Title: NCU07922, Elongation factor 3 in Neurospora crassa

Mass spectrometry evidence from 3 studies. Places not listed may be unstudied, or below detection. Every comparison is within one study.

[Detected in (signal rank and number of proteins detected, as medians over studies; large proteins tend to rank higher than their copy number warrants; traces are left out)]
- mycelium: #8 of 3600 (1 study)
- conidia: #8 of 3600 (1 study)
- cultured cells: #14 of 3200 (2 studies, 5 to 23)